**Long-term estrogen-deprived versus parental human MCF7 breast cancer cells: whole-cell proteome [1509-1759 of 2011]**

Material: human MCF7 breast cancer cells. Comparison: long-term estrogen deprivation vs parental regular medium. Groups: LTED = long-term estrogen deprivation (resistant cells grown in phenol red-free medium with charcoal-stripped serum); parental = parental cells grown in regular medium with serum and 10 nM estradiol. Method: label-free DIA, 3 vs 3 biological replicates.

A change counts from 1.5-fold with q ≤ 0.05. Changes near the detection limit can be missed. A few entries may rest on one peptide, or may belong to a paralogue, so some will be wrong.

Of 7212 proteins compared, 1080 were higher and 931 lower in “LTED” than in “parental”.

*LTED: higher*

| gene name | description | factor | same direction in | q |
| --- | --- | --- | --- | --- |
| ATP2C2 | Calcium-transporting ATPase type 2C member 2 | 1.7× | 3/3 | 0.01 |
| FAM210B | Protein FAM210B, mitochondrial | 1.7× | 3/3 | 0.01 |
| PPP1R7 | Protein phosphatase 1 regulatory subunit 7 | 1.7× | 3/3 | 0.001 |
| RHOC | Rho-related GTP-binding protein RhoC | 1.7× | 3/3 | 0.0006 |
| PTPRA | Receptor-type tyrosine-protein phosphatase alpha | 1.7× | 3/3 | 0.02 |
| FAM241B | Protein FAM241B | 1.7× | 3/3 | 0.004 |
| EIF2AK1 | Eukaryotic translation initiation factor 2-alpha kinase 1 | 1.7× | 3/3 | 0.04 |
| GAS2L1 | GAS2-like protein 1 | 1.7× | 3/3 | 0.02 |
| OARD1 | ADP-ribose glycohydrolase OARD1 | 1.7× | 3/3 | 0.002 |
| SDSL | Serine dehydratase-like | 1.7× | 3/3 | 0.0009 |
| LRMDA | Leucine-rich melanocyte differentiation-associated protein | 1.7× | 3/3 | 0.03 |
| NUMA1 | Nuclear mitotic apparatus protein 1 | 1.7× | 3/3 | 0.002 |
| CTNND1 | Catenin delta-1 | 1.7× | 3/3 | 0.0004 |
| B4GALT4 | Beta-1,4-galactosyltransferase 4 | 1.7× | 3/3 | 0.02 |
| INPP5A | Inositol polyphosphate-5-phosphatase A | 1.7× | 3/3 | 0.009 |
| DIAPH2 | Protein diaphanous homolog 2 | 1.7× | 3/3 | 0.009 |
| MICALL1 | MICAL-like protein 1 | 1.7× | 3/3 | 0.004 |
| RABL2A/RABL2B | Rab-like protein 2A | 1.7× | 3/3 | 0.01 |
| SMG9 | Nonsense-mediated mRNA decay factor SMG9 | 1.7× | 3/3 | 0.0003 |
| ADD1 | Alpha-adducin | 1.7× | 3/3 | 0.001 |
| AP4M1 | AP-4 complex subunit mu-1 | 1.7× | 3/3 | 0.0005 |
| APOOL | MICOS complex subunit MIC27 | 1.7× | 3/3 | 0.008 |
| BLOC1S4 | Biogenesis of lysosome-related organelles complex 1 subunit 4 | 1.7× | 3/3 | 0.01 |
| SLC9A6 | Sodium/hydrogen exchanger | 1.7× | 3/3 | 0.001 |
| DHRSX | Polyprenol dehydrogenase | 1.7× | 3/3 | 0.01 |
| AACS | Acetoacetyl-CoA synthetase | 1.7× | 3/3 | 0.004 |
| CAPN1 | Calpain-1 catalytic subunit | 1.7× | 3/3 | 0.002 |
| SETD5 | Histone-lysine N-methyltransferase SETD5 | 1.7× | 3/3 | 0.02 |
| FYTTD1 | UAP56-interacting factor | 1.7× | 3/3 | 0.002 |
| MTERF1 | Transcription termination factor 1, mitochondrial | 1.7× | 3/3 | 0.03 |
| KCTD21 | BTB/POZ domain-containing protein KCTD21 | 1.7× | 3/3 | 0.004 |
| SPAG1 | Sperm-associated antigen 1 | 1.7× | 3/3 | 0.003 |
| HACD3 | Very-long-chain (3R)-3-hydroxyacyl-CoA dehydratase 3 | 1.7× | 3/3 | 0.0003 |
| ZFP62 | Zinc finger protein 62 homolog | 1.7× | 3/3 | 0.005 |
| FAM111A | Serine protease FAM111A | 1.7× | 3/3 | 0.03 |
| ZER1 | Protein zer-1 homolog | 1.7× | 3/3 | 0.007 |
| ASF1A | Histone chaperone ASF1A | 1.7× | 3/3 | 0.007 |
| SMYD3 | Histone-lysine N-methyltransferase SMYD3 | 1.7× | 3/3 | 0.002 |
| MMUT | Methylmalonyl-CoA mutase, mitochondrial | 1.7× | 3/3 | 0.0008 |
| EMC6 | ER membrane protein complex subunit 6 | 1.7× | 3/3 | 0.0006 |
| NF1 | Neurofibromin | 1.7× | 3/3 | 0.005 |
| PIP4K2C | Phosphatidylinositol 5-phosphate 4-kinase type-2 gamma | 1.7× | 3/3 | 0.0005 |
| FRMD6 | FERM domain-containing protein 6 | 1.7× | 3/3 | 0.05 |
| TARBP1 | tRNA (guanosine(18)-2'-O)-methyltransferase TARBP1 | 1.7× | 3/3 | 0.001 |
| WDTC1 | WD and tetratricopeptide repeats protein 1 | 1.7× | 3/3 | 0.03 |
| IGFBP4 | Insulin-like growth factor-binding protein 4 | 1.7× | 3/3 | 0.02 |
| ATP6AP1 | V-type proton ATPase subunit S1 | 1.7× | 3/3 | 0.001 |
| DAP | Death-associated protein 1 | 1.7× | 3/3 | 0.008 |
| RPS6KA1 | Ribosomal protein S6 kinase alpha-1 | 1.7× | 3/3 | 0.002 |
| APAF1 | Apoptotic protease-activating factor 1 | 1.7× | 3/3 | 0.004 |
| SNX1 | Sorting nexin-1 | 1.7× | 3/3 | 0.001 |
| ZBTB14 | Zinc finger and BTB domain-containing protein 14 | 1.7× | 3/3 | 0.02 |
| AGTPBP1 | Cytosolic carboxypeptidase 1 | 1.7× | 3/3 | 0.01 |
| HIGD1A | HIG1 domain family member 1A, mitochondrial | 1.7× | 3/3 | 0.03 |
| GORASP1 | Golgi reassembly-stacking protein 1 | 1.7× | 3/3 | 0.006 |
| GTF2A2 | Transcription initiation factor IIA subunit 2 | 1.7× | 3/3 | 0.03 |
| LGALS3 | Galectin-3 | 1.7× | 3/3 | 0.0004 |
| AFAP1 | Actin filament-associated protein 1 | 1.7× | 3/3 | 0.01 |
| GSS | Glutathione synthetase | 1.7× | 3/3 | 0.001 |
| LBR | Delta(14)-sterol reductase LBR | 1.7× | 3/3 | 0.0003 |
| PHGDH | D-3-phosphoglycerate dehydrogenase | 1.7× | 3/3 | 0.005 |
| MAP2K5 | Dual specificity mitogen-activated protein kinase kinase 5 | 1.7× | 3/3 | 0.03 |
| B3GALNT1 | UDP-GalNAc:beta-1,3-N-acetylgalactosaminyltransferase 1 | 1.7× | 3/3 | 0.009 |
| SVIP | Small VCP/p97-interacting protein | 1.7× | 3/3 | 0.02 |
| EXOC1 | Exocyst complex component 1 | 1.7× | 3/3 | 0.0004 |
| PRDX1 | Peroxiredoxin-1 | 1.7× | 3/3 | 0.0005 |
| MOSPD2 | Motile sperm domain-containing protein 2 | 1.7× | 3/3 | 0.001 |
| WDR45 | WD repeat domain phosphoinositide-interacting protein 4 | 1.7× | 3/3 | 0.007 |
| CLYBL | Citramalyl-CoA lyase, mitochondrial | 1.7× | 3/3 | 0.03 |
| CNOT6L | CCR4-NOT transcription complex subunit 6-like | 1.7× | 3/3 | 0.03 |
| HINT3 | Adenosine 5'-monophosphoramidase HINT3 | 1.7× | 3/3 | 0.002 |
| CTSZ | Cathepsin Z | 1.7× | 3/3 | 0.03 |
| EXOC5 | Exocyst complex component 5 | 1.7× | 3/3 | 0.0005 |
| PBXIP1 | Pre-B-cell leukemia transcription factor-interacting protein 1 | 1.7× | 3/3 | 0.009 |
| SLC9A8 | Sodium/hydrogen exchanger 8 | 1.7× | 3/3 | 0.02 |
| PARP4 | Protein mono-ADP-ribosyltransferase PARP4 | 1.7× | 3/3 | 0.03 |
| RAB11B | Ras-related protein Rab-11B | 1.7× | 3/3 | 0.0007 |
| PHYKPL | 5-phosphohydroxy-L-lysine phospho-lyase | 1.7× | 3/3 | 0.02 |
| RAB6D | Ras-related protein Rab-6D | 1.7× | 3/3 | 0.001 |
| HSD3B7 | 3 beta-hydroxysteroid dehydrogenase type 7 | 1.7× | 3/3 | 0.02 |
| RPA3 | Replication protein A 14 kDa subunit | 1.7× | 3/3 | 0.0007 |
| H1-10 | Histone H1.10 | 1.7× | 3/3 | 0.0009 |
| ZNF131 | Zinc finger protein 131 | 1.7× | 3/3 | 0.02 |
| NECTIN2 | Nectin-2 | 1.7× | 3/3 | 0.002 |
| C2CD2L | Phospholipid transfer protein C2CD2L | 1.7× | 3/3 | 0.003 |
| MIS18BP1 | Mis18-binding protein 1 | 1.7× | 3/3 | 0.02 |
| SCFD1 | Sec1 family domain-containing protein 1 | 1.7× | 3/3 | 0.0002 |
| RAB8B | Ras-related protein Rab-8B | 1.7× | 3/3 | 0.0007 |
| CERS5 | Ceramide synthase 5 | 1.7× | 3/3 | 0.003 |
| HP1BP3 | Heterochromatin protein 1-binding protein 3 | 1.6× | 3/3 | 0.0008 |
| SPIN1 | Spindlin-1 | 1.6× | 3/3 | 0.007 |
| FANCI | Fanconi anemia group I protein | 1.6× | 3/3 | 0.0009 |
| TIMMDC1 | Complex I assembly factor TIMMDC1, mitochondrial | 1.6× | 3/3 | 0.002 |
| INPP1 | Inositol polyphosphate 1-phosphatase | 1.6× | 3/3 | 0.04 |
| HDAC8 | Histone deacetylase 8 | 1.6× | 3/3 | 0.04 |
| GOLPH3 | Golgi phosphoprotein 3 | 1.6× | 3/3 | 0.0006 |
| SGSH | N-sulphoglucosamine sulphohydrolase | 1.6× | 3/3 | 0.001 |
| PRKCZ | Protein kinase C zeta type | 1.6× | 3/3 | 0.0007 |
| KHNYN | Protein KHNYN | 1.6× | 3/3 | 0.02 |
| ZNF689 | Zinc finger protein 689 | 1.6× | 3/3 | 0.02 |
| EEFSEC | Selenocysteine-specific elongation factor | 1.6× | 3/3 | 0.0006 |
| ECHDC1 | Ethylmalonyl-CoA decarboxylase | 1.6× | 3/3 | 0.001 |
| NUB1 | NEDD8 ultimate buster 1 | 1.6× | 3/3 | 0.0009 |
| MYO9B | Unconventional myosin-IXb | 1.6× | 3/3 | 0.002 |
| RAP2A | Ras-related protein Rap-2a | 1.6× | 3/3 | 0.002 |
| PRKAB2 | 5'-AMP-activated protein kinase subunit beta-2 | 1.6× | 3/3 | 0.002 |
| MAP3K6 | Mitogen-activated protein kinase kinase kinase 6 | 1.6× | 3/3 | 0.02 |
| P3H4 | Endoplasmic reticulum protein SC65 | 1.6× | 3/3 | 0.008 |
| LAP3 | Cytosol aminopeptidase | 1.6× | 3/3 | 0.0004 |
| SAP30L | Histone deacetylase complex subunit SAP30L | 1.6× | 3/3 | 0.004 |
| ATG2B | Autophagy-related protein 2 homolog B | 1.6× | 3/3 | 0.003 |
| SRBD1 | S1 RNA-binding domain-containing protein 1 | 1.6× | 3/3 | 0.001 |
| ACTR1B | Beta-centractin | 1.6× | 3/3 | 0.001 |
| PHF6 | PHD finger protein 6 | 1.6× | 3/3 | 0.002 |
| VPS37B | Vacuolar protein sorting-associated protein 37B | 1.6× | 3/3 | 0.003 |
| CTDSP1 | Carboxy-terminal domain RNA polymerase II polypeptide A small phosphatase 1 | 1.6× | 3/3 | 0.003 |
| SRPK2 | SRSF protein kinase 2 | 1.6× | 3/3 | 0.003 |
| RANBP6 | Ran-binding protein 6 | 1.6× | 3/3 | 0.007 |
| COA3 | Cytochrome c oxidase assembly factor 3 homolog, mitochondrial | 1.6× | 3/3 | 0.0002 |
| CYSTM1 | Cysteine-rich and transmembrane domain-containing protein 1 | 1.6× | 3/3 | 0.001 |
| VCPKMT | Protein N-lysine methyltransferase METTL21D | 1.6× | 3/3 | 0.01 |
| CNKSR1 | Connector enhancer of kinase suppressor of ras 1 | 1.6× | 3/3 | 0.05 |
| TMEM254 | Transmembrane protein 254 | 1.6× | 3/3 | 0.01 |
| CMC1 | COX assembly mitochondrial protein homolog | 1.6× | 3/3 | 0.001 |
| STARD3NL | STARD3 N-terminal-like protein | 1.6× | 3/3 | 0.001 |
| TDP1 | Tyrosyl-DNA phosphodiesterase 1 | 1.6× | 3/3 | 0.0009 |

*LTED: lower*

| symbol | protein name | factor | same direction in | q |
| --- | --- | --- | --- | --- |
| INPP5B | Type II inositol 1,4,5-trisphosphate 5-phosphatase | 1.6× | 3/3 | 0.02 |
| SFXN4 | Sideroflexin-4 | 1.6× | 3/3 | 0.002 |
| GNL2 | Nucleolar GTP-binding protein 2 | 1.6× | 3/3 | 0.003 |
| NOC2L | Nucleolar complex protein 2 homolog | 1.6× | 3/3 | 0.002 |
| ARMH3 | Armadillo-like helical domain-containing protein 3 | 1.6× | 3/3 | 0.0007 |
| ZNF746 | Zinc finger protein 746 | 1.6× | 3/3 | 0.04 |
| PAXIP1 | PAX-interacting protein 1 | 1.6× | 3/3 | 0.02 |
| MTA2 | Metastasis-associated protein MTA2 | 1.6× | 3/3 | 0.0003 |
| IAH1 | Isoamyl acetate-hydrolyzing esterase 1 homolog | 1.6× | 3/3 | 0.002 |
| GTF2E1 | General transcription factor IIE subunit 1 | 1.6× | 3/3 | 0.01 |
| RCC1L | RCC1-like G exchanging factor-like protein | 1.6× | 3/3 | 0.005 |
| CPPED1 | Serine/threonine-protein phosphatase CPPED1 | 1.6× | 3/3 | 0.001 |
| C2orf69 | Mitochondrial protein C2orf69 | 1.6× | 3/3 | 0.005 |
| MLF2 | Myeloid leukemia factor 2 | 1.6× | 3/3 | 0.004 |
| TMEM30B | Cell cycle control protein 50B | 1.6× | 3/3 | 0.002 |
| PPM1G | Protein phosphatase 1G | 1.6× | 3/3 | 0.03 |
| SUN1 | SUN domain-containing protein 1 | 1.6× | 3/3 | 0.02 |
| NUDT5 | ADP-sugar pyrophosphatase | 1.6× | 3/3 | 0.001 |
| CD9 | CD9 antigen | 1.6× | 3/3 | 0.004 |
| SUGP1 | SURP and G-patch domain-containing protein 1 | 1.6× | 3/3 | 0.001 |
| NGDN | Neuroguidin | 1.6× | 3/3 | 0.01 |
| PCDH11X/PCDH11Y | Protocadherin-11 X-linked | 1.6× | 3/3 | 0.003 |
| SHROOM3 | Protein Shroom3 | 1.6× | 3/3 | 0.003 |
| LYRM4 | LYR motif-containing protein 4 | 1.6× | 3/3 | 0.003 |
| BYSL | Bystin | 1.6× | 3/3 | 0.03 |
| FNDC3B | Fibronectin type III domain-containing protein 3B | 1.6× | 3/3 | 0.03 |
| SDHC | Succinate dehydrogenase cytochrome b560 subunit, mitochondrial | 1.6× | 3/3 | 0.008 |
| ATL2 | Atlastin-2 | 1.6× | 3/3 | 0.0007 |
| MYH14 | Myosin-14 | 1.6× | 3/3 | 0.001 |
| SMYD5 | Protein-lysine N-trimethyltransferase SMYD5 | 1.6× | 3/3 | 0.0005 |
| COTL1 | Coactosin-like protein | 1.6× | 3/3 | 0.004 |
| NHS | Actin remodeling regulator NHS | 1.6× | 3/3 | 0.04 |
| ESYT2 | Extended synaptotagmin-2 | 1.6× | 3/3 | 0.0009 |
| MRPL24 | Large ribosomal subunit protein uL24m | 1.6× | 3/3 | 0.0004 |
| HSPA4 | Heat shock 70 kDa protein 4 | 1.6× | 3/3 | 0.0006 |
| EEA1 | Early endosome antigen 1 | 1.6× | 3/3 | 0.001 |
| CDV3 | Protein CDV3 homolog | 1.6× | 3/3 | 0.001 |
| MRPS23 | Small ribosomal subunit protein mS23 | 1.6× | 3/3 | 0.0005 |
| ZNHIT6 | Box C/D snoRNA protein 1 | 1.6× | 3/3 | 0.009 |
| PAN3 | PAN2-PAN3 deadenylation complex subunit PAN3 | 1.6× | 3/3 | 0.003 |
| POLA1 | DNA polymerase alpha catalytic subunit | 1.6× | 3/3 | 0.001 |
| ZNF511 | Zinc finger protein 511 | 1.6× | 3/3 | 0.01 |
| TAF7 | Transcription initiation factor TFIID subunit 7 | 1.6× | 3/3 | 0.003 |
| ACO1 | Cytoplasmic aconitate hydratase | 1.6× | 3/3 | 0.0005 |
| NCAPG2 | Condensin-2 complex subunit G2 | 1.6× | 3/3 | 0.001 |
| MRPL35 | Large ribosomal subunit protein bL35m | 1.6× | 3/3 | 0.002 |
| WASHC2A | WASH complex subunit 2A | 1.6× | 3/3 | 0.008 |
| LENG9 | Leukocyte receptor cluster member 9 | 1.6× | 3/3 | 0.003 |
| EIF4H | Eukaryotic translation initiation factor 4H | 1.6× | 3/3 | 0.0008 |
| SEC62 | Translocation protein SEC62 | 1.6× | 3/3 | 0.02 |
| PHB2 | Prohibitin-2 | 1.6× | 3/3 | 0.0005 |
| GHITM | Growth hormone-inducible transmembrane protein | 1.6× | 3/3 | 0.03 |
| LANCL2 | LanC-like protein 2 | 1.6× | 3/3 | 0.0002 |
| UQCRC2 | Cytochrome b-c1 complex subunit 2, mitochondrial | 1.6× | 3/3 | 0.0008 |
| KCTD1 | BTB/POZ domain-containing protein KCTD1 | 1.6× | 3/3 | 0.006 |
| METTL17 | Ribosome assembly protein METTL17, mitochondrial | 1.6× | 3/3 | 0.006 |
| ERGIC2 | Endoplasmic reticulum-Golgi intermediate compartment protein 2 | 1.6× | 3/3 | 0.0008 |
| CKAP4 | Cytoskeleton-associated protein 4 | 1.6× | 3/3 | 0.001 |
| DDAH1 | N(G),N(G)-dimethylarginine dimethylaminohydrolase 1 | 1.6× | 3/3 | 0.001 |
| ZMYM2 | Zinc finger MYM-type protein 2 | 1.6× | 3/3 | 0.0004 |
| NAA15 | N-alpha-acetyltransferase 15, NatA auxiliary subunit | 1.6× | 3/3 | 0.0006 |
| IK | Protein Red | 1.6× | 3/3 | 0.04 |
| DNPH1 | 5-hydroxymethyl-dUMP N-hydrolase | 1.6× | 3/3 | 0.002 |
| MRPL49 | Large ribosomal subunit protein mL49 | 1.6× | 3/3 | 0.0009 |
| RPIA | Ribose-5-phosphate isomerase | 1.6× | 3/3 | 0.002 |
| METTL16 | RNA N(6)-adenosine-methyltransferase METTL16 | 1.6× | 3/3 | 0.001 |
| RMND5A | E3 ubiquitin-protein transferase RMND5A | 1.6× | 3/3 | 0.003 |
| FKBP4 | Peptidyl-prolyl cis-trans isomerase FKBP4 | 1.6× | 3/3 | 0.003 |
| BORCS6 | BLOC-1-related complex subunit 6 | 1.6× | 3/3 | 0.01 |
| COA1 | Cytochrome c oxidase assembly factor 1 homolog | 1.6× | 3/3 | 0.01 |
| ZC3H15 | Zinc finger CCCH domain-containing protein 15 | 1.6× | 3/3 | 0.0006 |
| CMSS1 | Protein CMSS1 | 1.6× | 3/3 | 0.001 |
| YRDC | Threonylcarbamoyl-AMP synthase | 1.6× | 3/3 | 0.0003 |
| MRPL47 | Large ribosomal subunit protein uL29m | 1.6× | 3/3 | 0.0004 |
| CNNM4 | Metal transporter CNNM4 | 1.6× | 3/3 | 0.002 |
| METAP2 | Methionine aminopeptidase 2 | 1.6× | 3/3 | 0.0003 |
| DDX54 | ATP-dependent RNA helicase DDX54 | 1.6× | 3/3 | 0.0009 |
| IPO4 | Importin-4 | 1.6× | 3/3 | 0.002 |
| ARFGAP1 | ADP-ribosylation factor GTPase-activating protein 1 | 1.6× | 3/3 | 0.02 |
| ADGRG1 | Adhesion G-protein coupled receptor G1 | 1.6× | 3/3 | 0.008 |
| PLEKHA6 | Pleckstrin homology domain-containing family A member 6 | 1.6× | 3/3 | 0.002 |
| PSME1 | Proteasome activator complex subunit 1 | 1.6× | 3/3 | 0.004 |
| FER | Tyrosine-protein kinase Fer | 1.6× | 3/3 | 0.03 |
| PLCG2 | 1-phosphatidylinositol 4,5-bisphosphate phosphodiesterase gamma-2 | 1.6× | 3/3 | 0.02 |
| MZT2A | Mitotic-spindle organizing protein 2A | 1.6× | 3/3 | 0.003 |
| PDK2 | [Pyruvate dehydrogenase (acetyl-transferring)] kinase isozyme 2, mitochondrial | 1.6× | 3/3 | 0.01 |
| CUL2 | Cullin-2 | 1.6× | 3/3 | 0.0003 |
| MASTL | Serine/threonine-protein kinase greatwall | 1.6× | 3/3 | 0.005 |
| METTL5 | rRNA N(6)-adenosine-methyltransferase METTL5 | 1.5× | 3/3 | 0.008 |
| UBR2 | E3 ubiquitin-protein ligase UBR2 | 1.5× | 3/3 | 0.0006 |
| CCDC43 | Coiled-coil domain-containing protein 43 | 1.5× | 3/3 | 0.001 |
| SPG7 | Mitochondrial inner membrane m-AAA protease component paraplegin | 1.5× | 3/3 | 0.001 |
| GRPEL2 | GrpE protein homolog 2, mitochondrial | 1.5× | 3/3 | 0.01 |
| TMTC3 | Protein O-mannosyl-transferase TMTC3 | 1.5× | 3/3 | 0.007 |
| SNX8 | Sorting nexin-8 | 1.5× | 3/3 | 0.001 |
| NUFIP1 | FMR1-interacting protein NUFIP1 | 1.5× | 3/3 | 0.03 |
| MRPL50 | Large ribosomal subunit protein mL50 | 1.5× | 3/3 | 0.005 |
| QRSL1 | Glutamyl-tRNA(Gln) amidotransferase subunit A, mitochondrial | 1.5× | 3/3 | 0.009 |
| G3BP1 | Ras GTPase-activating protein-binding protein 1 | 1.5× | 3/3 | 0.01 |
| RPL37 | Large ribosomal subunit protein eL37 | 1.5× | 3/3 | 0.009 |
| PCYOX1 | Prenylcysteine oxidase 1 | 1.5× | 3/3 | 0.001 |
| VAMP4 | Vesicle-associated membrane protein 4 | 1.5× | 3/3 | 0.007 |
| TMEM186 | Transmembrane protein 186 | 1.5× | 3/3 | 0.02 |
| NUDT15 | Nucleotide triphosphate diphosphatase NUDT15 | 1.5× | 3/3 | 0.005 |
| PARVB | Beta-parvin | 1.5× | 3/3 | 0.01 |
| SPDEF | SAM pointed domain-containing Ets transcription factor | 1.5× | 3/3 | 0.005 |
| DECR2 | Peroxisomal 2,4-dienoyl-CoA reductase [(3E)-enoyl-CoA-producing] | 1.5× | 3/3 | 0.0004 |
| C15orf38-AP3S2 | Protein C15orf38-AP3S2 | 1.5× | 3/3 | 0.009 |
| GRHPR | Glyoxylate reductase/hydroxypyruvate reductase | 1.5× | 3/3 | 0.0008 |
| DHX32 | Putative pre-mRNA-splicing factor ATP-dependent RNA helicase DHX32 | 1.5× | 3/3 | 0.008 |
| PHF23 | PHD finger protein 23 | 1.5× | 3/3 | 0.005 |
| PTRH2 | Peptidyl-tRNA hydrolase 2, mitochondrial | 1.5× | 3/3 | 0.0005 |
| TMEM259 | Membralin | 1.5× | 3/3 | 0.01 |
| BRMS1 | Breast cancer metastasis-suppressor 1 | 1.5× | 3/3 | 0.005 |
| DNA2 | DNA replication ATP-dependent helicase/nuclease DNA2 | 1.5× | 3/3 | 0.03 |
| RBM14 | RNA-binding protein 14 | 1.5× | 3/3 | 0.001 |
| TMEM214 | Transmembrane protein 214 | 1.5× | 3/3 | 0.0004 |
| INF2 | Inverted formin-2 | 1.5× | 3/3 | 0.001 |
| ZWINT | Outer kinetochore KNL1 complex subunit ZWINT | 1.5× | 3/3 | 0.002 |
| CKAP2 | Cytoskeleton-associated protein 2 | 1.5× | 3/3 | 0.009 |
| DNM1L | Dynamin-1-like protein | 1.5× | 3/3 | 0.0007 |
| UBE2G2 | Ubiquitin-conjugating enzyme E2 G2 | 1.5× | 3/3 | 0.01 |
| L3HYPDH | Trans-3-hydroxy-L-proline dehydratase | 1.5× | 3/3 | 0.02 |
| MRPL17 | Large ribosomal subunit protein bL17m | 1.5× | 3/3 | 0.001 |
| SPDL1 | Protein Spindly | 1.5× | 3/3 | 0.001 |